## Liver small molecules in male C57BL/6N mice fed a soybean oil versus a coconut oil high-fat diet

Male C57BL/6N mice were fed from weaning for 24 weeks on high-fat diets with 40% of calories from fat. In one diet roughly half of that fat came from conventional soybean oil, which is rich in the omega-6 polyunsaturated linoleic acid, and the rest from coconut oil. The other diet used coconut oil alone, which is mostly saturated fat. Liver extracts were compared by gas chromatography–mass spectrometry.

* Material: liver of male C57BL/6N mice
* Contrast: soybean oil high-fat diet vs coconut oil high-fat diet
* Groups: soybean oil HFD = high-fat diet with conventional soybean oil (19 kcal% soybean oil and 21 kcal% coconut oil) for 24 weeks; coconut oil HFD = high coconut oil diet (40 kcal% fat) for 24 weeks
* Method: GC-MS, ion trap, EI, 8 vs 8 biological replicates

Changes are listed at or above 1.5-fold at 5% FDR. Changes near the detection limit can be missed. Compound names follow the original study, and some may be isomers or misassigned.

Of 127 compounds tested, none was higher and 1 lower in “soybean oil HFD” than in “coconut oil HFD”.

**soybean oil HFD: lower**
* 2-Deoxytetronic acid [1.6×, 8/8 agree]

2-Deoxytetronic acid is lower on soybean oil, and lower still in livers of chow-fed mice.